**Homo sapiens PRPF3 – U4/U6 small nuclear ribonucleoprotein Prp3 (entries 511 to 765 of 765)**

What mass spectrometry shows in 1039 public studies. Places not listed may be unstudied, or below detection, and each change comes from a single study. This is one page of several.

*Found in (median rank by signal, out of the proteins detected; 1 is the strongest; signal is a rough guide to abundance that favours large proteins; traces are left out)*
* skin-derived mast cells	rank 2000 of 4100 (1 study)
* kidney tubulointerstitium	rank 2600 of 6800 (1 study)
* aortic smooth muscle cells	rank 2300 of 5300 (1 study)
* esophagus	rank 2400 of 5800 (3 studies, 2300 to 2500)
* CD8+ T cells	rank 1500 of 2400 (2 studies, 1300 to 1700)
* Huh7 xenograft tumor (Homo sapiens with Mus musculus)	rank 2100 of 4400 (1 study)
* enteroids	rank 2500 of 6300 (1 study)
* skeletal muscle	rank 2200 of 5100 (1 study)
* MelJuSo cells	rank 2200 of 5000 (2 studies, 1200 to 3300)
* UPMM3 cells	rank 1800 of 3200 (1 study)
* OE19 cells	rank 1800 of 3200 (1 study)
* iPSC-derived neurons	rank 2600 of 6800 (6 studies, 1000 to 3300)
* tonsil	rank 2200 of 5000 (1 study)
* choroid plexus organoids	rank 2500 of 6300 (1 study)
* DKFZ-BT66 cells	rank 2400 of 5700 (1 study)
* vertebra	rank 2400 of 5700 (1 study)
* lung tumor	rank 2400 of 5700 (4 studies, 1900 to 3100)
* skull	rank 2300 of 5100 (1 study)
* midbrain organoids	rank 2500 of 6300 (1 study)
* BT40 cells	rank 2200 of 4600 (1 study)
* KURAMOCHI cells	rank 2300 of 5100 (1 study)
* N/TERT keratinocytes	rank 2200 of 4700 (1 study)
* iPSC-derived cortical neurons	rank 2400 of 5500 (2 studies, 2000 to 2700)
* OKF6/TERT1 cells	rank 2100 of 4100 (1 study)
* 3D bone model	rank 1900 of 3300 (1 study)
* BeWo b30 cells	rank 2100 of 4000 (1 study)
* LS174T cells	rank 2600 of 6000 (1 study)
* kidney cortex	rank 2600 of 6200 (1 study)
* frontal lobe	rank 1800 of 3000 (1 study)
* iPSC-derived dopaminergic neurons	rank 3100 of 8800 (1 study)
* limbal epithelial stem cells	rank 2100 of 4100 (1 study)
* PEER cells	rank 1900 of 3400 (1 study)
* Purkinje cells	rank 2000 of 3400 (1 study)
* mature monocyte-derived dendritic cells	rank 2100 of 3800 (1 study)
* honeycomb cyst airway	rank 2000 of 3500 (1 study)
* skin fibroblasts	rank 2300 of 4400 (5 studies, 1500 to 2600)
* DKFZ-BT40 cells	rank 2500 of 5600 (1 study)
* proximal tubular epithelial cells	rank 2700 of 6400 (1 study)
* brain organoids (Homo sapiens with Oropouche virus)	rank 2500 of 5200 (1 study)
* endothelial cells	rank 2200 of 4300 (1 study)
* pancreatic stroma	rank 2500 of 5300 (1 study)
* monocyte-derived macrophages	rank 2600 of 5800 (5 studies, 1700 to 3400)
* HBEC3-KT cells	rank 2300 of 4600 (1 study)
* RCC4 cells	rank 2800 of 6300 (1 study)
* 2102Ep cells	rank 2000 of 3200 (1 study)
* KGN cells	rank 2200 of 4100 (3 studies, 2100 to 2600)
* colon cancer cells	rank 2800 of 6100 (1 study)
* UPMD2 cells	rank 2000 of 3200 (1 study)
* liver metastasis	rank 3000 of 7000 (1 study)
* neutrophils	rank 2000 of 3000 (1 study)
* LOUCY cells	rank 2200 of 3600 (1 study)
* blastocyst	rank 2700 of 5800 (1 study)
* placental villi (Homo sapiens with Zika virus)	rank 2100 of 3200 (1 study)
* C3A cells	rank 2100 of 3400 (1 study)
* HGEK-16 gingival keratinocytes (Homo sapiens with Aggregatibacter aphrophilus with Aggregatibacter actinomycetemcomitans)	rank 2100 of 3300 (1 study)
* exocrine pancreas parenchyma	rank 2800 of 5900 (1 study)
* dentate gyrus	rank 2600 of 4900 (1 study)
* monocyte-derived mature dendritic cells (Homo sapiens with Human alphaherpesvirus 1)	rank 2300 of 3900 (1 study)
* iPSC-derived podocytes	rank 2200 of 3400 (1 study)
* placental villi	rank 2100 of 3200 (1 study)
* liver spheroids	rank 2900 of 5900 (1 study)
* HGEK-16 gingival keratinocytes	rank 2100 of 3100 (1 study)
* craniopharyngioma	rank 2200 of 3600 (1 study)
* kidney	rank 2500 of 4500 (1 study)
* SQ20B cells	rank 2100 of 3200 (1 study)
* HGEK-16 gingival keratinocytes (Homo sapiens with Aggregatibacter aphrophilus)	rank 2200 of 3300 (1 study)
* SCC61 cells	rank 2200 of 3300 (1 study)
* transplanted colon organoids	rank 2600 of 4700 (1 study)
* A431/CCKBR cells	rank 2200 of 3500 (1 study)
* blood neutrophils	rank 2500 of 4300 (4 studies, 2100 to 2800)
* head and neck squamous cell carcinoma tumor	rank 3700 of 9200 (1 study)
* HepAD38 cells	rank 2500 of 4400 (1 study)
* coronary artery endothelial cells	rank 2600 of 4800 (2 studies, 2500 to 2800)
* microglia	rank 3300 of 7200 (1 study)
* bronchial epithelial cells	rank 2300 of 3700 (1 study)
* cartilage chondrocytes	rank 2100 of 3100 (1 study)
* articular chondrocytes	rank 3300 of 7200 (1 study)
* adrenal gland	rank 3200 of 6900 (2 studies, 2500 to 3900)
* heart left ventricle	rank 3200 of 6800 (2 studies, 3100 to 3300)
* epidermis of skin equivalent	rank 2400 of 3700 (1 study)
* mammary xenograft tumor (Homo sapiens with Mus musculus)	rank 3600 of 8100 (1 study)
* HGEK-16 gingival keratinocytes (Homo sapiens with Aggregatibacter actinomycetemcomitans)	rank 2300 of 3300 (1 study)
* ileum	rank 2400 of 3500 (1 study)
* colorectal tumor	rank 3100 of 6100 (3 studies, 2700 to 3400)
* hematopoietic stem cells	rank 2400 of 3500 (1 study)
* monocyte-derived mature dendritic cells	rank 2500 of 3900 (1 study)
* intestinal epithelial cell monolayers	rank 3000 of 5500 (1 study)
* nasal epithelium ALI culture (Homo sapiens with Severe acute respiratory syndrome coronavirus 2)	rank 2700 of 4300 (1 study)
* meibomian gland carcinoma cells	rank 2500 of 3800 (1 study)
* pancreatic islets	rank 2800 of 4700 (3 studies, 2200 to 2900)
* nasal epithelium ALI culture	rank 2700 of 4300 (1 study)
* monocyte-derived mature dendritic cells (Homo sapiens with Human alphaherpesvirus 2)	rank 2600 of 3900 (1 study)
* patient-derived tumoroids	rank 3400 of 6600 (1 study)
* exocrine pancreas	rank 3200 of 5800 (2 studies, 3100 to 3300)
* bone marrow mesenchymal stromal cells	rank 3200 of 5800 (1 study)
* iPSC-derived macrophages	rank 3600 of 7200 (2 studies, 3100 to 4100)
* skin organoid epidermis	rank 3600 of 7100 (1 study)
* A549-ACE2 cells (Homo sapiens with Severe acute respiratory syndrome-related coronavirus)	rank 3200 of 5700 (1 study)
* liver	rank 3100 of 5300 (7 studies, 1800 to 3500)
* primary hepatocytes	rank 3200 of 5400 (2 studies, 2900 to 3400)
* iPSC-derived midbrain dopaminergic neurons	rank 3600 of 6800 (2 studies, 2900 to 4200)
* prefrontal cortex	rank 4000 of 8500 (1 study)
* cardiac organoids	rank 3600 of 6600 (1 study)
* intestinal organoid monolayers (Homo sapiens with microbial community)	rank 3600 of 6300 (1 study)
* brain	rank 3300 of 5100 (3 studies, 2700 to 3300)
* synovial fibroblasts	rank 3600 of 6000 (1 study)
* right atrium	rank 3400 of 5200 (1 study)
* anterior lens capsule	rank 3500 of 5500 (1 study)
* cultured adipocytes	rank 3700 of 6000 (1 study)
* organotypic epidermis	rank 3900 of 6700 (1 study)
* colon goblet cells	rank 4000 of 6800 (1 study)
* IMR-90 cells	rank 4200 of 7500 (1 study)
* jejunal enteroids	rank 4300 of 6700 (1 study)
* jejunal enterocytes	rank 4300 of 6200 (1 study)

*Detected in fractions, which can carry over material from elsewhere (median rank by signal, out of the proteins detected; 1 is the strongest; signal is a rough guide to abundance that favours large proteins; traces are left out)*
* HL-60 cells, nucleus	rank 100 of 1300 (1 study)
* fibroblasts, nucleus	rank 230 of 6600 (1 study)
* fibroblasts, nucleus (Homo sapiens with Murine respirovirus)	rank 250 of 6600 (1 study)
* HEK293 cells, chromatin	rank 240 of 4500 (1 study)
* PC-3 cells, membranes	rank 260 of 4600 (1 study)
* HAP1 cells, nucleus	rank 190 of 2400 (1 study)
* REH cells, nucleus	rank 160 of 1400 (1 study)
* foreskin fibroblasts, nucleus	rank 330 of 4500 (1 study)
* Huh7 cells, nucleus	rank 330 of 4200 (1 study)
* Jurkat cells, nucleus	rank 250 of 1900 (1 study)
* HEK293F cells, nucleus	rank 430 of 5100 (1 study)
* RPE1 cells, chromatin	rank 500 of 4600 (1 study)
* MDA-MB-231 cells, nucleus	rank 520 of 4600 (1 study)
* HEK293 cells, nucleoplasm	rank 500 of 3700 (2 studies, 280 to 720)
* KBM-7 cells, chromatin	rank 510 of 3200 (1 study)
* U2OS cells, nucleus	rank 530 of 3100 (1 study)
* HCT116 cells, nucleus	rank 480 of 2500 (2 studies, 200 to 760)
* SU-DHL-5 cells, chromatin	rank 560 of 3400 (1 study)
* BEAS-2B cells, nucleus	rank 580 of 3600 (1 study)
* HEK293 cells, Sarkosyl-soluble fraction	rank 570 of 3300 (1 study)
* MDS-L cells, nucleus	rank 520 of 2400 (1 study)
* HEK293T cells, microsomes	rank 890 of 6400 (1 study)
* H1299 cells, nuclear inclusions	rank 670 of 3300 (1 study)
* iPSC-derived motor neurons, synaptosomes	rank 690 of 3300 (1 study)
* U2OS cells, chromatin	rank 730 of 3600 (2 studies, 630 to 830)
* K562 cells, NP-40-soluble fraction	rank 960 of 5400 (1 study)
* naive pluripotent stem cells, chromatin	rank 1000 of 5600 (1 study)
* pancreatic cancer cell lines, nucleus	rank 790 of 2800 (1 study)
* rhabdomyosarcoma cells, membranes	rank 1100 of 4500 (1 study)
* HCT116 cells, cytoplasm	rank 950 of 3200 (1 study)
* Huh7 cells, cytoplasm	rank 1600 of 5700 (1 study)
* fibroblasts, organelles	rank 1900 of 6700 (1 study)
* engineered vascular tissue, ECM-enriched extract (guanidine)	rank 2300 of 7800 (1 study)

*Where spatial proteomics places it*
* nucleus	U2OS cells, NCI-H1568 cells, NCI-H1975 cells, NCI-H2009 cells, NCI-H727 cells, Flp-In 293 cells, THP-1 cells, iNeurons, CFBE41o- cells
* high-density nucleosol, including ribosome	HCC827 cells, MCF7 cells, NCI-H322 cells, U251 cells

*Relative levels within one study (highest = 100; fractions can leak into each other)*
* autonomic ganglia cancer cell lines 100, bone cancer cell lines 64, upper aerodigestive tract cancer cell lines 64, urinary tract cancer cells 60, down to kidney cancer cell lines 37
* HCC1599 cells 100, HCC2157 cells 82, BT-549 cells 63, MDA-MB-231 cells 61, down to HCC1937 cells 51
* HEL92.1.7 cells 100, UT-7 cells 94, U-937 cells 88, SIG-M5 cells 83, down to ME-1 cells 40
* KYSE-270 cells 100, SU.86.86 cells 75, TT cells 36, COR-L24 cells 33
* fractions of HEK293T cells: microsomes 100, whole 77, REEP5-positive ER membrane vesicles 53

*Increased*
* triple-negative breast tumor vs matched adjacent non-tumor tissue, in surgically resected breast tissue from patients with triple-negative breast cancer: 1.5x (n=9)
* colorectal cancer tumor vs adjacent normal tissue, in colon tissue from colorectal cancer patients: 1.6x (n=45)
* heat shock vs control, in crude chromatin fraction of human HEK293 cells: 1.9x (n=3)
* heat shock followed by recovery vs control, in crude chromatin fraction of human HEK293 cells: 1.7x (n=3)
* serum-free substitute vs fetal bovine serum at seeding, 2 weeks culture, in 3D spheroids of primary human hepatocytes: quantified only in Serum-free week 2 (n=4)
* day 7 vs day 0 of differentiation, in human imBMEP-A immortalized bone marrow erythroid progenitor cells: 1.8x (n=8)
* iPSC 201B7 vs parental dermal fibroblasts, in human induced pluripotent stem cells 201B7 vs human dermal fibroblasts HDF1388 in culture: 2.1x (n=3)
* day 4 of differentiation vs day 0 iPSCs, in human Ff-I01 iPSCs differentiated into hepatocyte-like cells in 2D culture: 1.7x (n=2)
* day 7 of differentiation vs day 0 iPSCs, in human Ff-I01 iPSCs differentiated into hepatocyte-like cells in 2D culture: 1.8x (n=3)
* day 9 of differentiation vs day 0 iPSCs, in human Ff-I01 iPSCs differentiated into hepatocyte-like cells in 2D culture: 1.9x (n=3)
* day 11 of differentiation vs day 0 iPSCs, in human Ff-I01 iPSCs differentiated into hepatocyte-like cells in 2D culture: 1.6x (n=3)
* hepatocellular carcinoma tumor vs adjacent non-tumor tissue, in liver tissue from patients with hepatocellular carcinoma: 2.6x (n=124)
* large cell neuroendocrine carcinoma vs adenocarcinoma, in early-stage non-small cell lung cancer tumours: 1.3x (n=10)
* differentiation medium vs proliferation medium, in immortalized human skeletal muscle cells (7304.1 line) in differentiation medium vs immortalized human skeletal muscle cells (7304.1 line) in proliferation medium: quantified only in differentiated control (n=3)
* abrocitinib 4 weeks vs before treatment, lesional skin, in skin tape strips from adults with moderate-to-severe atopic dermatitis, abrocitinib arm: 2.3x (n=11)
* oxaliplatin vs untreated, both with OGT knockdown, in human SW620 colorectal cancer cells: 10x (n=3)
* reconditioning with whole blood vs decellularized, in tissue-engineered human veins: 1.6x (n=15)

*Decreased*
* bleomycin (60 ug/mL, 72 h) vs DMSO control, in human A549 lung adenocarcinoma cells: 1.5x (n=5)
* osteogenic induction for 14 days vs growth medium (day 0), mock control cells, in human ASC/TERT1 adipose-derived mesenchymal stem cells carrying an empty vector: 1.9x (n=3)
* EBV infection (28 days) vs uninfected, in primary B cells isolated from human peripheral blood and cultured: 1.3x (n=3)
* prototypic OROV BeAn infection vs mock, in brain organoids derived from human induced pluripotent stem cells: 1.7x (n=3)
* day 70 vs day 0 of differentiation, in human cerebral organoids derived from stem cells: 1.4x (n=4)
* day 120 vs day 0 of differentiation, in human cerebral organoids derived from stem cells: 1.5x (n=4)
* cortical organoids (IDMA medium) vs undifferentiated iPSCs, in 10-week cortical organoids differentiated from human induced pluripotent stem cells vs human induced pluripotent stem cells (UCLiOO017-A-1 line): 1.9x (n=3)
* cortical organoids (BrainPhys medium) vs undifferentiated iPSCs, in 10-week cortical organoids differentiated from human induced pluripotent stem cells vs human induced pluripotent stem cells (UCLiOO017-A-1 line): 4.6x (n=3)
* 60 days of differentiation vs undifferentiated stem cells, in human neocortex-derived neuroepithelial stem cell cultures: 1.5x (n=3)
* 90 days of differentiation vs undifferentiated stem cells, in human neocortex-derived neuroepithelial stem cell cultures: 1.8x (n=3)
* 120 days of differentiation vs undifferentiated stem cells, in human neocortex-derived neuroepithelial stem cell cultures: 1.5x (n=2)
* cysteine-free medium vs complete medium (24 h), in human HEK293T cells: 1.8x (n=4)
* day 12 of hepatogenic differentiation vs day 0 undifferentiated, in human induced pluripotent stem cells undergoing hepatogenic differentiation: 2.3x (n=4)
* ionizing radiation-induced senescence vs proliferating cells, in human hTERT RPE-1 retinal pigment epithelial cells: 2.4x (n=4)
* Inflachromene (5 days) vs untreated, in proliferative early-passage human IMR90 lung fibroblasts: 1.5x (n=3)
* induced hepatocytes vs iPSCs, both control, in induced hepatocytes differentiated from human iPSCs in culture vs human induced pluripotent stem cells: 1.7x (n=5)
* Ngn2-induced neurons (18 days) vs hiPSCs, in human hiPSC-derived Ngn2-induced neurons vs human hiPSCs: 2.1x (n=2)
* day 1 vs day 0 of neuronal differentiation, in H9 human embryonic stem cells differentiating into induced neurons by NGN2 induction: 1.5x (n=2)
* day 2 vs day 0 of neuronal differentiation, in H9 human embryonic stem cells differentiating into induced neurons by NGN2 induction: 1.8x (n=2)
* day 4 vs day 0 of neuronal differentiation, in H9 human embryonic stem cells differentiating into induced neurons by NGN2 induction: 1.6x (n=2)
* day 6 vs day 0 of neuronal differentiation, in H9 human embryonic stem cells differentiating into induced neurons by NGN2 induction: 1.5x (n=2); this study has 3 more such comparisons
* day 40 neurons vs undifferentiated iPSCs, in human iPSC-derived NGN2-induced glial-free excitatory neurons (igNeurons) differentiated from iPSCs: 4.1x (n=3)
* day 7 of neuronal induction vs undifferentiated iPSCs, in human iPSC-derived cells carrying doxycycline-inducible NGN2, cultured feeder-free: 1.9x (n=3)
* day 14 of neuronal induction vs undifferentiated iPSCs, in human iPSC-derived cells carrying doxycycline-inducible NGN2, cultured feeder-free: 2.2x (n=3)
* day 60 vs day 5 of maturation, cTnC D65A mutant, in human iPSC-derived cardiomyocytes: 1.7x (n=3)
* day 10 of neuronal differentiation vs undifferentiated iPSCs, in human KOLF2.1J iPSCs differentiated into neurons in culture: 1.7x (n=5)
* day 14 of neuronal differentiation vs undifferentiated iPSCs, in human KOLF2.1J iPSCs differentiated into neurons in culture: 2x (n=5)
* day 21 of neuronal differentiation vs undifferentiated iPSCs, in human KOLF2.1J iPSCs differentiated into neurons in culture: 2.3x (n=5)
* day 28 of neuronal differentiation vs undifferentiated iPSCs, in human KOLF2.1J iPSCs differentiated into neurons in culture: 2.3x (n=5)
* heat shock (0 h recovery) vs mock shock, in NP-40-soluble proteins of human K562 cells: 1.3x (n=3)
* ATP6V1E1 knockdown vs non-targeting control, in lysosomes isolated by Lyso-IP from human K562 CRISPRi cells (total lysosomal extract): 2.1x (n=3)
* day 15 of differentiation vs day 0, wild type, in human LUHMES cells differentiated towards neurons in culture: 1.6x (n=3)
* co-culture with neural progenitor cells vs spheroids alone, in human MCF-7 breast cancer cells FACS-sorted from 3D spheroids: 1.5x (n=4)
* palbociclib (7 days) vs DMSO, in serum-containing medium, in human MDA-MB-231 breast cancer cells: 2.2x (n=2)
* palbociclib (7 days) vs DMSO, serum-free medium for the last 24 h, in human MDA-MB-231 breast cancer cells: 1.9x (n=3)
* radioresistant vs parental (radiosensitive), in human MDA-MB-231 triple-negative breast cancer cells: 2.4x (n=3)
* day 8 vs day 0 of neuronal induction, 2D culture, in human ReNcell neural stem cells differentiated into neurons: 1.4x (n=2)
* day 18 vs day 0 of neuronal induction, 2D culture, in human ReNcell neural stem cells differentiated into neurons: 1.7x (n=2)
* day 8 vs day 0 of neuronal induction, 3D culture, in human ReNcell neural stem cells differentiated into neurons: 1.6x (n=2)
* day 18 vs day 0 of neuronal induction, 3D culture, in human ReNcell neural stem cells differentiated into neurons: 2x (n=2)
* 2% DMSO vs N2B27 medium without DMSO, in human naive pluripotent stem cells differentiated in 2D culture toward trophectoderm: 1.5x
* etoposide-resistant WERI-ETOR vs parental WERI-RB1, in human WERI-RB1 retinoblastoma cells: 1.6x (n=5)
* aging vs control, in human WI-38 fibroblast cells: 2.2x

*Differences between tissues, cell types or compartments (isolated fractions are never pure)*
* embryonal carcinoma cells vs foreskin fibroblasts, in Homo sapiens: quantified only in EC cells (n=3)
* late vs early endosomes, infected without amphotericin B, in Homo sapiens A549 cells: 2.2x lower (n=3)
* nucleus vs cytosol, resting cells, in Homo sapiens CD4+ T cells: 5.8x higher (n=3)
* isolated cerebral vessels vs bulk cortical tissue, in cortical brain tissue of healthy adult humans: 4.3x higher (n=4)
* nucleus vs cytoplasm in mock-infected cells, in Homo sapiens cultured cells: 36x higher (n=4)
* nuclear vs cytoplasmic fraction, mock-infected, in Homo sapiens foreskin fibroblasts: 16x higher (n=3)
* nuclear fraction vs cytoplasmic fraction, in Homo sapiens HEK293F cells: 21x higher (n=4)
* microsomes vs cell lysate, in human HEK293T cells expressing cleavable epitope-tagged SEC61b: 1.6x higher (n=3)
* HT-29 cells vs iPSCs, in Homo sapiens: 1.4x higher (n=3)
* Huh-7 Lunet hepatoma cells vs HEK293 cells, in Homo sapiens: 3.4x lower (n=4)
* HUVECs vs iPSCs, in Homo sapiens: 2.5x lower (n=3)
* hiPS cells vs HEK293 cells, both carrying inducible KRAB-dCas9, in Homo sapiens: 1.6x lower (n=3)
* KURAMOCHI vs NIHOVCAR3 cells, in Homo sapiens: 1.8x lower (n=6)
* CD44-negative GLAST-negative oligodendrocyte-like cells vs CD44-positive GLAST-positive astrocyte-like cells, in sorted cells of the IDH1-mutant astrocytoma-derived line LGG275 after growth factor withdrawal: 1.6x higher (n=3)
* SCC-25 cells vs HSC-6 cells, in Homo sapiens: 1.6x lower (n=3)

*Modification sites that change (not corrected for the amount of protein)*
* S133 phosphorylation (O43395): MRTX1257 (24 h) vs DMSO, in human NCI-H358 lung cancer cells: 1.6x lower (n=4)
* S133 phosphorylation (O43395): MRTX1257 (24 h) vs DMSO, in human MIA PaCa-2 pancreatic cancer cells: 1.6x lower (n=4)
* S133 phosphorylation (O43395): vvDD-IL2 vaccinia virus infection vs mock, in human PANC-1 pancreatic carcinoma cells: 1.4x lower (n=4)
* S133 phosphorylation (O43395): copanlisib (24 h) vs vehicle control (24 h), in human pancreatic ductal adenocarcinoma cells: 2.4x lower (n=3)
* S133 phosphorylation (O43395): copanlisib plus subasumstat (24 h) vs vehicle control (24 h), in human pancreatic ductal adenocarcinoma cells: 2.4x lower (n=3)
* S133 phosphorylation (O43395): 8 days vs 0 min of differentiation, in human pluripotent stem cells differentiating into cerebral organoids: 1.3x lower (n=4)
* S133 phosphorylation (O43395): MRTX1257 (24 h) vs DMSO, in human SW837 colorectal cancer cells: 1.3x lower (n=4)
* S133 phosphorylation (O43395): MRTX1257 (72 h) vs DMSO, in human SW837 colorectal cancer cells: 1.6x lower (n=4)
* S161 phosphorylation (O43395): DYRK1B-SFB overexpression (doxycycline, 36 h) vs DYRK1B control line, in human RPE1 epithelial cells: 1.5x higher (n=2)
* S164 phosphorylation (O43395): additional 10% serum (10 min) vs untreated, in human SU-DHL-4 cells: 100x higher (n=4)
* S176 phosphorylation (O43395): copanlisib (24 h) vs vehicle control (24 h), in human pancreatic ductal adenocarcinoma cells: 3.4x lower (n=3)
* S176 phosphorylation (O43395): copanlisib plus subasumstat (24 h) vs vehicle control (24 h), in human pancreatic ductal adenocarcinoma cells: 2.6x lower (n=3)
* S619 phosphorylation (O43395): CT45 siRNA vs control siRNA, carboplatin, in human 59M ovarian cancer cells: 1.8x lower (n=4)
* S619 phosphorylation (O43395): activation for 6 h vs unstimulated, in human Jurkat T cells: 1.9x lower (n=3)
* S619 phosphorylation (O43395): z-VAD-FMK added to carfilzomib vs carfilzomib alone, in human MM.1S multiple myeloma cells: 2.1x lower (n=3)
* S619 phosphorylation (O43395): okadaic acid vs untreated, in human retinal pigment epithelial cells: 1.4x lower (n=3)
* S619 phosphorylation (O43395): 4 days vs 0 min of differentiation, in human pluripotent stem cells differentiating into cerebral organoids: 1.5x higher (n=4)
* S619 phosphorylation (O43395): LB-100 (4 µM, 12 h) vs untreated, in human SW-480 colorectal adenocarcinoma cells: 1.8x lower (n=4)
* T167 phosphorylation (O43395): 30 min anti-IgM stimulation vs unstimulated, both with DMSO solvent, in human BL-2 Burkitt lymphoma cells: 1.5x lower (n=2)
* T167 phosphorylation (O43395): 10% serum (10 min) vs untreated, in human cardiac myocytes (HCM) in culture: 2.2x higher (n=4)
* T167 phosphorylation (O43395): 10% serum (10 min) vs untreated, in human ML-1 cells: 1.7x higher (n=4)
* T167 phosphorylation (O43395): LB-100 (4 µM, 12 h) vs untreated, in human SW-480 colorectal adenocarcinoma cells: 1.6x higher (n=4)
* T172 phosphorylation (O43395): bFGF (50 ng/ml, 5 min) vs PBS, both with DMSO pretreatment, in human D425 medulloblastoma cells: 1.6x higher (n=3)
* T172 phosphorylation (O43395): bFGF (50 ng/ml, 5 min) vs PBS, both with Prostetin pretreatment, in human D425 medulloblastoma cells: 1.6x higher (n=3)
* T172 phosphorylation (O43395): MRTX1257 (24 h) vs DMSO, in human MIA PaCa-2 pancreatic cancer cells: 1.6x lower (n=4)
* T172 phosphorylation (O43395): MRTX1257 (72 h) vs DMSO, in human SW837 colorectal cancer cells: 1.4x lower (n=4)